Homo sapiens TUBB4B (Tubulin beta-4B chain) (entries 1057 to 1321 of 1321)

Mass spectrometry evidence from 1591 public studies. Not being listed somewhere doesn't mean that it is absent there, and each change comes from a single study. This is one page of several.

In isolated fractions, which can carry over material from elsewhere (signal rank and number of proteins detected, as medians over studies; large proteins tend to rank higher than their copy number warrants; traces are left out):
• liver, low-speed pellet; rank 170 of 3600 (1 study)
• cardiac progenitor cells, extracellular vesicles; rank 89 of 960 (2 studies, 61 to 120)
• kidney tubulointerstitium, extracellular matrix-enriched fraction; rank 110 of 1500 (1 study)
• HEK293T cells, gel filtration complex fractions; rank 110 of 1500 (1 study)
• amniotic fluid, extracellular vesicles; rank 190 of 4100 (2 studies, 170 to 200)
• COLO 205 cells, culture medium; rank 140 of 2200 (1 study)
• dental pulp stem cells, culture medium; rank 140 of 2300 (1 study)
• amniotic epithelial cells, culture medium; rank 91 of 890 (1 study)
• brain, total lysate; rank 100 of 1100 (1 study)
• breast cancer cell lines, culture medium; rank 120 of 1500 (1 study)
• fibroblasts, culture medium; rank 96 of 970 (2 studies, 88 to 100)
• regulatory T cells, extracellular vesicles; rank 90 of 840 (1 study)
• RPE-1 cells, cell-derived extracellular matrix; rank 110 of 1200 (1 study)
• dermal fibroblasts, extracellular matrix; rank 120 of 1400 (1 study)
• K562 cells, mitochondria soluble fraction; rank 150 of 2200 (1 study)
• brain white matter, myelin; rank 220 of 4600 (1 study)
• HCC4011 cells, culture medium; rank 96 of 850 (1 study)
• HEK293 cells, nucleoplasm; rank 200 of 3700 (2 studies, 54 to 350)
• ascites, extracellular vesicles; rank 140 of 1600 (2 studies, 67 to 210)
• cancer-associated myofibroblasts, culture medium; rank 110 of 1000 (1 study)
• kidney organoids, cellular fraction; rank 220 of 4100 (1 study)
• CD4+ T cells, cell surface; rank 71 of 420 (1 study)
• NGP cells, plasma membrane; rank 260 of 5500 (1 study)
• A431 cells, culture medium; rank 120 of 1100 (1 study)
• monocyte-derived macrophages, culture medium; rank 110 of 930 (1 study)
• palmar fascia, decellularized extracellular matrix; rank 75 of 430 (1 study)
• HEK293F cells, sucrose cushion pellet; rank 160 of 2000 (1 study)
• SK-N-BE(2)-C cells, plasma membrane; rank 260 of 4900 (1 study)
• stem cells from human exfoliated deciduous teeth, culture medium; rank 170 of 2100 (1 study)
• UM-UC-3 cells, extracellular matrix; rank 95 of 650 (1 study)
• LoVo cells, culture medium; rank 180 of 2100 (1 study)
• liver, microsomes; rank 250 of 3800 (1 study)
• HaCaT cells, culture medium; rank 140 of 1200 (2 studies, 120 to 160)
• keratinocytes, culture medium; rank 170 of 1600 (1 study)
• fibroblasts, ribosomes; rank 83 of 400 (1 study)
• HaCaT cells, cell surface; rank 140 of 1100 (1 study)
• Kelly cells, plasma membrane; rank 260 of 3400 (1 study)
• MIA PaCa-2 cells, membranes; rank 220 of 2300 (1 study)
• salivary pellicle, pellicle; rank 97 of 450 (1 study)
• 16HBE14o- cells, extracellular vesicles; rank 140 of 830 (1 study)
• brain microvessels, microvessels; rank 190 of 1600 (1 study)
• PLB-985 cells, extracellular vesicles (Homo sapiens with Aspergillus fumigatus); rank 190 of 1500 (1 study)
• stomach, ultrafiltrate fraction (<10 kDa); rank 99 of 410 (1 study)
• IMR-5 cells, plasma membrane; rank 330 of 4500 (1 study)
• Jurkat cells, nucleus; rank 220 of 1900 (1 study)
• PANC-1 cells, culture medium; rank 230 of 2200 (2 studies, 83 to 380)
• colorectal cancer organoids, culture medium; rank 300 of 3700 (1 study)
• Expi293F cells, ribosomes; rank 100 of 410 (1 study)
• MIA PaCa-2 cells, culture medium; rank 260 of 2600 (2 studies, 38 to 470)
• blood plasma, extracellular vesicles; rank 170 of 1200 (6 studies, 41 to 330)
• urine, extracellular vesicles; rank 200 of 1600 (6 studies, 60 to 470)
• frontal cortex, sarkosyl-insoluble fraction; rank 190 of 1400 (2 studies, 120 to 270)
• circulating angiogenic cells, culture medium; rank 170 of 1100 (1 study)
• SW480 cells, culture medium; rank 310 of 3700 (2 studies, 63 to 560)
• amniotic mesenchymal stem cells, culture medium; rank 160 of 970 (1 study)
• prefrontal cortex, small extracellular vesicles; rank 120 of 510 (1 study)
• A3.01 cells, extracellular vesicles; rank 150 of 770 (1 study)
• SiHa cells, cytoplasm; rank 250 of 2200 (1 study)
• mesenchymal stem cells, culture medium; rank 160 of 950 (1 study)
• PLB-985 cells, extracellular vesicles; rank 210 of 1500 (1 study)
• atherosclerotic plaque, culture medium; rank 120 of 470 (1 study)
• retina, lysis buffer extract; rank 380 of 4400 (1 study)
• glioblastoma cells, mitochondria-associated membranes; rank 520 of 7500 (1 study)
• THP-1 cells, cell surface; rank 140 of 540 (1 study)
• HFFF-TERT fibroblasts, cell surface; rank 270 of 1900 (2 studies, 260 to 280)
• iPSC-derived cardiomyocytes, culture medium; rank 240 of 1500 (1 study)
• primary NK cells, extracellular vesicles; rank 260 of 1700 (1 study)
• 3D bone model, culture medium; rank 300 of 2300 (1 study)
• HF-TERT fibroblasts, cell surface (Homo sapiens with human cytomegalovirus); rank 270 of 1700 (1 study)
• breast fibroblasts, extracellular vesicles; rank 220 of 1100 (1 study)
• THP-1 cells, culture medium; rank 300 of 2000 (1 study)
• glioblastoma cells, culture medium; rank 340 of 2300 (2 studies, 73 to 600)
• HIPEC cells, extracellular vesicles (Homo sapiens with Human betaherpesvirus 5); rank 330 of 2300 (1 study)
• bone marrow mesenchymal stromal cells, culture medium; rank 310 of 1900 (1 study)
• NCI-H358 cells in decellularized lung scaffold, extracellular matrix extract (Homo sapiens with Rattus norvegicus); rank 400 of 3000 (1 study)
• K562 cells, lysosomal insoluble fraction; rank 440 of 3600 (1 study)
• SK-N-AS cells, plasma membrane; rank 510 of 4400 (1 study)
• THP-1 macrophages, culture medium; rank 270 of 1200 (1 study)
• retinal pigment epithelium, mitochondria-enriched fraction; rank 520 of 4100 (1 study)
• skin, amyloid fibril extract; rank 350 of 1900 (1 study)
• DiFi cells, extracellular nanoparticles; rank 310 of 1300 (1 study)
• HEK293 cells, Sarkosyl-soluble fraction; rank 500 of 3300 (1 study)
• DOK cells, migrasomes; rank 410 of 2300 (1 study)
• RPE1 cells, DNA-protein cross-links; rank 410 of 2200 (1 study)
• iPSC-derived astrocytes, culture medium; rank 500 of 3100 (1 study)
• keratinocytes, integrin adhesion complexes; rank 340 of 1500 (1 study)
• cerebral cortex, sarkosyl-insoluble fraction; rank 400 of 1800 (1 study)
• HIPEC cells, extracellular vesicles; rank 490 of 2200 (1 study)
• retina, RIPA buffer extract; rank 700 of 4600 (1 study)
• myotubes, culture medium; rank 530 of 2500 (1 study)
• HCT116 cells, cytoplasm; rank 580 of 3000 (2 studies)
• U2OS cells, nucleus; rank 420 of 1600 (1 study)
• skin, cellular extract; rank 420 of 1500 (1 study)
• bronchoalveolar lavage fluid, depleted of abundant proteins; rank 450 of 1700 (1 study)
• PC-3 cells, extracellular vesicles; rank 670 of 3600 (1 study)
• HEK293T cells, lysosomes; rank 580 of 2700 (1 study)
• lung adenocarcinoma cell lines, membranes; rank 520 of 2200 (1 study)
• glomerulus, cellular fraction; rank 540 of 2300 (1 study)
• kidney tubulointerstitium, cellular fraction; rank 520 of 2000 (1 study)
• HAP1 cells, nucleus; rank 640 of 2400 (1 study)
• U2OS cells, chromatin; rank 780 of 3600 (2 studies, 760 to 800)
• HCT116 cells, membranes; rank 720 of 3100 (2 studies, 450 to 990)
• NCI-H358 tumoroids, extracellular matrix extract; rank 660 of 2500 (1 study)
• angular gyrus, Sarkosyl-soluble fraction; rank 880 of 4000 (1 study)
• Caco-2 cells, membranes; rank 770 of 2600 (1 study)
• angular gyrus, sarkosyl-insoluble fraction; rank 1200 of 4000 (1 study)
• K562 cells, NP-40-soluble fraction; rank 1500 of 5400 (1 study)
• HBEC34-KT cells, culture medium; rank 1500 of 5000 (1 study)

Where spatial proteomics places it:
• cytosol; SGBS adipocytes, SGBS preadipocytes, U2OS cells, THP-1 cells, HaCaT cells, CFBE41o- cells, A549 cells
• dense cytosol; MRC-5 cells, fibroblasts
• cytoplasm; MRC-5 cells, fibroblasts, HCT116 cells

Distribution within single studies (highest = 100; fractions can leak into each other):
• ABC-1 cells 100, RERF-LC-KJ cells 30, PC-3 cells 29
• MCF7 cells 100, HCC1954 cells 64, SK-BR-3 cells 63, LCC2 cells 62, down to HCC1187 cells 41
• BT-20 cells 100, HCC1419 cells 76, MCF7 cells 70, T47D cells 63, down to MDA-MB-157 cells 43
• cortical neurons 100, neural progenitor cells 40, induced pluripotent stem cells 23
• adipose-derived mesenchymal stromal cells extracellular vesicles 100, dermal fibroblasts extracellular vesicles 94, adipose-derived mesenchymal stromal cells culture medium 5, dermal fibroblasts culture medium 3
• ML-2 cells 100, OCI-AML5 cells 95, Kasumi-1 cells 71, NB4 cells 70, down to ME-1 cells 24
• MHH-CALL-3 cells 100, COG-LL-319h cells 77, 697 cells 72, SUP-B15 cells 71, down to BE-13 cells 37
• COR-L24 cells 100, TT cells 49, KYSE-270 cells 20, SU.86.86 cells 12
• subplate 100, cerebellar white matter 84, spinal cord 83, cerebral cortex 78, down to medial ganglionic eminence 30
• Caco-2 cells membranes 100, PNT2 cells membranes 43, SK-BR-3 cells membranes 32
• white adipose tissue 100, adipocytes 71, stromal vascular fraction 50
• U2OS cells 100, RPE1 cells 76, HCT116 cells 59, HEK293T cells 45
• BLM cells 100, SK-MEL-147 cells 95, NCI-H1975 cells 94, LPS141 cells 75, down to Jurkat cells 39
• SW1990 cells 100, PANC-1 cells 50, Panc 10.05 cells 44, MIA PaCa-2 cells 40, down to AsPC-1 cells 31
• SH-SY5Y cells 100, NLF cells 44, NBL-S cells 42
• PANC-1 cells 100, PANC-1 and stellate cell co-culture 61, pancreatic stellate cells 27
• NIH:OVCAR-3 cells 100, SK-OV-3 cells 93, IGROV1 cells 76, KURAMOCHI cells 73, down to OVSAHO cells 32
• bone marrow reticulocytes 100, reticulocytes 75, red blood cells 2
• fractions of neural stem cells: cytosol 100, whole 85, nucleus 28
• fractions of aorta: anion exchange late peak 100, whole extract 63, heparin cation exchange peak 39
• fractions of MDA-MB-231 cells: small extracellular vesicles 100, motile vesicles 41, blebbisomes 36, large extracellular vesicles 18

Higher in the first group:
• human A375 melanoma cells; CR-1-31-B (10 nM, 36 h) vs DMSO: 1.8× (n=4)
• BRAF-inhibitor-resistant human A375R melanoma cells selected with PLX4032; CR-1-31-B (10 nM, 36 h) vs DMSO: 1.7× (n=4)
• primary human brain astrocytes cultured from healthy cortical tissue; SARS-CoV-2 infection vs mock: 1.5× (n=3)
• primary B cells isolated from human peripheral blood and cultured; EBV infection (4 days) vs uninfected: 1.4× (n=3)
• primary B cells isolated from human peripheral blood and cultured; EBV infection (7 days) vs uninfected: 1.4× (n=3)
• primary B cells isolated from human peripheral blood and cultured; EBV infection (14 days) vs uninfected: 1.4× (n=3)
• primary B cells isolated from human peripheral blood and cultured; EBV infection (28 days) vs uninfected: 1.7× (n=3)
• human Calu-3 cells; SARS-CoV-2 infection (24 h) vs mock: 2.5× (n=3)
• human cerebral organoids derived from stem cells; day 25 vs day 0 of differentiation: 1.3× (n=4)
• human cerebral organoids derived from stem cells; day 43 vs day 0 of differentiation: 1.7× (n=4)
• human cerebral organoids derived from stem cells; day 70 vs day 0 of differentiation: 2.2× (n=4)
• human cerebral organoids derived from stem cells; day 120 vs day 0 of differentiation: 2× (n=4)
• primary chronic lymphocytic leukemia B cells from peripheral blood of patients, cultured ex vivo; 96 h after BCR stimulation vs before stimulation: 1.5× (n=6)
• cortical neurons differentiated from human induced pluripotent stem cells vs neural progenitor cells differentiated from human induced pluripotent stem cells; neurons vs neural progenitor cells: 2.4× (n=6)
• 10-week cortical organoids differentiated from human induced pluripotent stem cells vs human induced pluripotent stem cells (UCLiOO017-A-1 line); cortical organoids (IDMA medium) vs undifferentiated iPSCs: 3.5× (n=3)
• 10-week cortical organoids differentiated from human induced pluripotent stem cells vs human induced pluripotent stem cells (UCLiOO017-A-1 line); cortical organoids (BrainPhys medium) vs undifferentiated iPSCs: 3.9× (n=3)
• human neocortex-derived neuroepithelial stem cell cultures; 120 days of differentiation vs undifferentiated stem cells: 2.9× (n=2)
• mitochondria isolated from human HEK293 cells; GTPBP8 knockout vs wild type: 1.7× (n=3)
• immature hepatocytes (day 16 of differentiation) derived from human embryonic stem cells; HNF4A DNA-binding domain deletion vs wild type, at day 16: 1.6× (n=4)
• human HL-60 clone 15 cells; sodium butyrate (0.5 mM, 5 days) vs undifferentiated: 1.6× (n=4)
• human HL-60 clone 15 cells; sodium butyrate plus IL-5 (5 days) vs undifferentiated: 1.8× (n=4)
• human iPSC-derived NGN2-induced glutamatergic neurons; differentiation time point 10 vs time point 1: 2.6× (n=2)
• H9 human embryonic stem cells differentiating into induced neurons by NGN2 induction; day 8 vs day 0 of neuronal differentiation: 3× (n=2)
• H9 human embryonic stem cells differentiating into induced neurons by NGN2 induction; day 10 vs day 0 of neuronal differentiation: 3.1× (n=2)
• H9 human embryonic stem cells differentiating into induced neurons by NGN2 induction; day 12 vs day 0 of neuronal differentiation: 2.6× (n=2)
• human iPSC-derived NGN2-induced glial-free excitatory neurons (igNeurons) differentiated from iPSCs; day 40 neurons vs undifferentiated iPSCs: 1.9× (n=3)
• human iPSC-derived cells carrying doxycycline-inducible NGN2, cultured feeder-free; day 7 of neuronal induction vs undifferentiated iPSCs: 3.4× (n=3)
• human iPSC-derived cells carrying doxycycline-inducible NGN2, cultured feeder-free; day 14 of neuronal induction vs undifferentiated iPSCs: 3.7× (n=3)
• small extracellular vesicles from the supernatant of human iPSC-derived astrocytes; JC polyomavirus infection (day 14) vs mock infection: 1.6× (n=4)
• small extracellular vesicles from the supernatant of human iPSC-derived astrocytes; JC polyomavirus infection (day 21) vs mock infection: 1.7× (n=4)
• small extracellular vesicles from the supernatant of human iPSC-derived astrocytes; JC polyomavirus infection (day 28) vs mock infection: 1.9× (n=4)
• human KOLF2.1J iPSCs differentiated into neurons in culture; day 10 of neuronal differentiation vs undifferentiated iPSCs: 2.7× (n=5)
• human KOLF2.1J iPSCs differentiated into neurons in culture; day 14 of neuronal differentiation vs undifferentiated iPSCs: 3.7× (n=5)
• human KOLF2.1J iPSCs differentiated into neurons in culture; day 21 of neuronal differentiation vs undifferentiated iPSCs: 2.8× (n=5)
• human KOLF2.1J iPSCs differentiated into neurons in culture; day 28 of neuronal differentiation vs undifferentiated iPSCs: 3.2× (n=5)
• human NGN3-inducible iPSC-derived neurons (NGN3m line) differentiated in culture; day 5 vs day 0 of doxycycline-induced NGN3 differentiation: 1.9× (n=3)
• human K029A melanoma cells; chronic BRAF-inhibitor resistant vs parental, both DMSO-treated: 1.7× (n=3)
• lysosomes isolated by Lyso-IP from human K562 CRISPRi cells (total lysosomal extract); ATP6V1E1 knockdown vs non-targeting control: 1.5× (n=3)
• left ventricular myocardium of human hearts; HFrEF without right ventricular dysfunction vs non-failing donor hearts: 1.9× (n=10)
• left ventricular myocardium of human hearts; HFrEF with right ventricular dysfunction vs non-failing donor hearts: 2.3× (n=10)
• human MCF10A cells; TGF-β1 (10 days) vs untreated: 1.4× (n=2)
• human iPSC-derived patterned motor neurons; differentiation time point 10 vs time point 1: 2.2× (n=2)
• neural progenitor cells differentiated from human induced pluripotent stem cells vs human induced pluripotent stem cells; neural progenitor cells vs pluripotent stem cells: 1.6× (n=6)
• iPSC-derived neural stem cells from human donors; 3D neurosphere culture vs 2D monolayer culture: 1.6× (n=5)
• 3D neural stem cell spheroids derived from human SBAD2 iPSCs by neural induction vs human SBAD2 induced pluripotent stem cells; day 21 neural stem cells vs day 0 iPSCs: 2× (n=5)
• human pancreatic ductal adenocarcinoma cells; sotorasib (5 days) vs DMSO: 1.8× (n=3)
• single human PC3 prostate cancer cells; cisplatin-induced drug-resistant cells vs parental: 4.3× (n=72)
• right ventricular myocardium of human hearts; HFrEF without right ventricular dysfunction vs non-failing donor hearts: 2× (n=10)
• right ventricular myocardium of human hearts; HFrEF with right ventricular dysfunction vs non-failing donor hearts: 2.3× (n=10)
• human pluripotent stem cells differentiating into cerebral organoids; 8 days vs 0 min of differentiation: 1.4× (n=4)
• human SUM159 breast cancer cells; MZ1-resistant vs parental: 1.8× (n=4)
• human U1 promonocytic cells latently infected with HIV-1; prostratin vs untreated: 1.4× (n=3)

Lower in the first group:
• human 1BR3-hTERT immortalized fibroblasts; 6 Gy irradiation (48 h) vs untreated, in PBRM1 knockout cells: 1.4× (n=2)
• aortic valve tissue from human patients; severe calcific aortic stenosis vs non-stenotic controls: 2× (n=9)
• brain tissue from human donors; c9+FTLD-TDP vs healthy control: 1.9× (n=10)
• cerebral organoids (35-40 days in vitro) differentiated from human induced pluripotent stem cells; schizophrenia patient-derived vs healthy control-derived: 1.5× (n=8)
• cultured human cells; FBL knockdown vs scrambled control, 96 h: 1.4× (n=3)
• cultured human cells; STM METTL3 inhibitor vs DMSO: 1.3× (n=4)
• laser-microdissected epithelial cells from human fallopian tube lesions and high-grade serous carcinoma; STIL vs FOXJ1-negative epithelium: 1.6× (n=8)
• laser-microdissected epithelial cells from human fallopian tube lesions and high-grade serous carcinoma; p53 signature vs FOXJ1-negative epithelium: 1.6× (n=5)
• laser-microdissected epithelial cells from human fallopian tube lesions and high-grade serous carcinoma; invasive carcinoma vs FOXJ1-negative epithelium: 2.5× (n=6)
• human HAP1 cells; USP18 knockout vs wild type, both treated with IFN: 1.7× (n=3)
• human HEK293T cells; cPDS vs untreated: 1.5× (n=5)
• human HFFF-TERT fibroblasts; MG132 (from 2 h after infection) vs no MG132, in vaccinia virus infection at 12 h: 1.3× (n=3)
• human induced pluripotent stem cells 201B7 vs human dermal fibroblasts HDF1388 in culture; iPSC 201B7 vs parental dermal fibroblasts: 2.6× (n=3)
• human Ff-I01 iPSCs differentiated into hepatocyte-like cells in 2D culture; day 7 of differentiation vs day 0 iPSCs: 1.6× (n=3)
• human Ff-I01 iPSCs differentiated into hepatocyte-like cells in 2D culture; day 9 of differentiation vs day 0 iPSCs: 1.4× (n=3)
• human Ff-I01 iPSCs differentiated into hepatocyte-like cells in 2D culture; day 11 of differentiation vs day 0 iPSCs: 1.7× (n=3)
• human Ff-I01 iPSCs differentiated into hepatocyte-like cells in 2D culture; day 13 of differentiation vs day 0 iPSCs: 2.3× (n=3); this study has 2 more such comparisons
• culture medium of human kidney PDGFRβ+ mesenchymal cells; TGF-β1 (72 h) vs untreated: 1.4× (n=3)
• RIPA-insoluble protein fraction of human liver tissue; severe alcohol-related hepatitis vs alcohol-related cirrhosis: 1.9× (n=11)
• extracellular vesicles secreted by human MOLM-14 acute myeloid leukemia cells; 100 nM crenolanib vs DMSO control: 1.5× (n=3)
• extracellular vesicles secreted by human MOLM-14 acute myeloid leukemia cells; 10 nM crenolanib plus 50 nM HPI-1 vs DMSO control: 1.4× (n=3)
• surface proteins of human monocyte-derived macrophages differentiated in culture from CD14+ blood monocytes; interferon gamma (M1 polarisation) vs M-CSF-only control: 2.7× (n=2)
• surface proteins of human monocyte-derived macrophages differentiated in culture from CD14+ blood monocytes; interleukin-4 (M2a polarisation) vs M-CSF-only control: 2.2× (n=2)
• pancreatic cells differentiated in vitro from human embryonic stem cell line HUES8; day 59 duct-like organoids vs day 13 pancreatic progenitors: 1.4× (n=3)
• human PaTu-8902 pancreatic cancer cells; 5 uM brequinar (24 h) vs DMSO: 1.5× (n=3)
• human PaTu-8902 pancreatic cancer cells; 500 nM brequinar (7 days) vs DMSO: 1.6× (n=3)
• human PaTu-8902 pancreatic cancer cells; 5 uM brequinar (7 days) vs DMSO: 1.6× (n=3)
• human erythrocytes isolated from peripheral blood vs human circulating reticulocytes isolated from peripheral blood; erythrocytes vs circulating reticulocytes: 31× (n=4)
• human SH-SY5Y neuroblastoma cells; differentiation for 10 days vs undifferentiated, wild type: 1.7× (n=3)
• human SKOV3-IP1 ovarian cancer cells; 500 nM decitabine vs untreated: 2.1× (n=3)
• human SW620 colorectal cancer cells; oxaliplatin vs untreated, both with OGT knockdown: 1.7× (n=3)
• in vitro stimulated primary human T cells; chronic vs acute stimulation at day 6: 1.7× (n=3)
• formalin-fixed paraffin-embedded testis biopsies from men with azoospermia; Sertoli cell only syndrome vs obstructive azoospermia with normal spermatogenesis: 2.3× (n=9)
• culture supernatant of human THP-1 cells; TNF plus cycloheximide (24 h) vs before treatment: 2× (n=4)
• PMA-differentiated human THP-1 macrophages vs human THP-1 cells; PMA-differentiated M0 macrophages vs undifferentiated THP-1 monocytes: 1.7× (n=3)
• tissue-engineered human veins; reconditioning with whole blood vs decellularized: 1.5× (n=15)

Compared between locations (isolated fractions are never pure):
• guanidine-HCl extracts of thoracic aortic aneurysm tissue from patients; anion exchange late peak vs protein extract: 1.6× higher (n=4)
• Homo sapiens ascites; EV-rich SEC fraction vs bulk protein SEC fraction: 6.9× higher (n=12)
• Homo sapiens CD4+ T cells; nucleus vs cytosol, resting cells: 5.5× lower (n=3)
• Homo sapiens CD4+ T cells; membrane/organelle fraction vs cytosol, resting cells: 4.1× lower (n=3)
• Homo sapiens; CD8+ T cells vs B cells: 1.5× higher (n=4)
• cortical brain tissue of healthy adult humans; isolated cerebral vessels vs bulk cortical tissue: 4.7× lower (n=4)
• FACS-sorted cells from human cerebral organoids carrying a DCX-YFP reporter; DCX-YFP high vs DCX-YFP negative cells, time point 1: 1.7× higher (n=3)
• FACS-sorted cells from human cerebral organoids carrying a DCX-YFP reporter; DCX-YFP positive vs negative cells, time point 2: 2.7× higher (n=3)
• Homo sapiens cultured cells; nucleus vs cytoplasm in mock-infected cells: 4.7× lower (n=4)
• Homo sapiens; cultured fibroblasts vs cultured keratinocytes: 2× higher (n=5)
• conditioned medium of human DiFi colorectal cancer cells; supermeres vs extracellular vesicle pellet, 2D culture: 3.2× lower (n=3)
• conditioned medium of human DiFi colorectal cancer cells; supermeres vs extracellular vesicle pellet, 3D culture: 3.1× lower (n=3)
• conditioned medium of human DiFi colorectal cancer cells grown in a 3D hollow-fiber bioreactor; heavy EVs vs small EVs: 19× lower (n=4)
• conditioned medium of human DiFi colorectal cancer cells grown in a 3D hollow-fiber bioreactor; non-vesicular fraction vs small EVs: quantified only in Small EVs (n=4)
• laser-microdissected epithelial cells from human fallopian tube lesions and high-grade serous carcinoma; FOXJ1-positive vs FOXJ1-negative epithelium: 2× higher (n=25)
• Homo sapiens; fibroblasts vs embryonic stem cells: 1.5× lower (n=3)
• Homo sapiens foreskin fibroblasts; nuclear vs cytoplasmic fraction, mock-infected: 16× lower (n=3)
• Homo sapiens HEK293F cells; nuclear fraction vs cytoplasmic fraction: 21× lower (n=4)
• Homo sapiens; hiPS cells vs HEK293 cells, both carrying inducible KRAB-dCas9: 1.8× higher (n=3)
• Homo sapiens iPSC-derived cortical neurons; neurites vs somata, wild-type ZNF804A: 2× higher (n=5)
• Homo sapiens; KURAMOCHI vs OVSAHO cells: 2.2× higher (n=6)
• extracellular vesicles from human MDA-MB-231 breast cancer cells; MoVes vs small EVs: 2.4× lower (n=3)
• human neural stem cells; nucleus vs whole cell input: 2.9× lower (n=4)
• human neural stem cells; nucleus vs cytosol: 3.5× lower (n=4)
• Homo sapiens; PC3 vs 22RV1 cells, both vehicle controls in full medium: 1.8× lower (n=2)
• Homo sapiens prefrontal cortex; large EVs vs small EVs, both from non-demented controls: 2.1× higher (n=3, technical repeats)
• Homo sapiens; RKO cells vs iPSCs: 1.4× lower (n=3)
• Homo sapiens; SCC-25 cells vs HSC-6 cells: 1.8× lower (n=3)
• human SW480 colorectal cancer cells; small extracellular vesicles vs cell lysate: 2.1× lower (n=3)
• human SW480 colorectal cancer cells; large extracellular vesicles vs cell lysate: 1.5× lower (n=3)
• human SW620 colorectal cancer cells; small extracellular vesicles vs cell lysate: 1.9× lower (n=3)
• Homo sapiens; whole adipose tissue vs stromal vascular fraction: 2.1× higher (n=7)

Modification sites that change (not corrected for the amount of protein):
• K58 acetylation (P68371): human JJN3 multiple myeloma cells; KANSL2 knockout vs wild type: 1.9× lower (n=4)
• K58 ubiquitylation (GlyGly on lysine) (P68371): left atrial appendage tissue of patients undergoing cardiac valve surgery; atrial fibrillation vs sinus rhythm: 8.5× higher (n=3)
• S172 phosphorylation (P68371): human pancreatic ductal adenocarcinoma cells; copanlisib (24 h) vs vehicle control (24 h): 2.3× higher (n=3)
• S172 phosphorylation (P68371): human pancreatic ductal adenocarcinoma cells; copanlisib plus subasumstat (24 h) vs vehicle control (24 h): 2.4× higher (n=3)
• S172 phosphorylation (P68371): human RPE-1 retinal pigment epithelial cells; DYRK1A(WT)-SFB overexpression vs parental: 1.7× lower (n=4)
• S338 phosphorylation (P68371): human pancreatic ductal adenocarcinoma cells; copanlisib plus subasumstat (24 h) vs vehicle control (24 h): 2.2× higher (n=3)
• S339 phosphorylation (P68371): human pancreatic ductal adenocarcinoma cells; copanlisib plus subasumstat (24 h) vs vehicle control (24 h): 1.8× higher (n=3)
• S75 phosphorylation (P68371): human pancreatic ductal adenocarcinoma cells; copanlisib (24 h) vs vehicle control (24 h): 2.1× higher (n=3)
• S75 phosphorylation (P68371): human pancreatic ductal adenocarcinoma cells; copanlisib plus subasumstat (24 h) vs vehicle control (24 h): 2.3× higher (n=3)
• S95 phosphorylation (P68371): human PANC-1 pancreatic carcinoma cells; vvDD-IL2 vaccinia virus infection vs mock: 1.3× higher (n=4)
• T149 phosphorylation (P68371): human ML-1 cells; 10% serum (10 min) vs untreated: 7.7× higher (n=4)
• Y222 phosphorylation (P68371): human HaCaT cells; 10% serum (10 min) vs untreated: 5.5× lower (n=4)
• Y50 phosphorylation (P68371): human SW620 colorectal carcinoma cells; regorafenib, selumetinib, vemurafenib and GDC-0994 combination vs vehicle: 1.7× lower (n=2)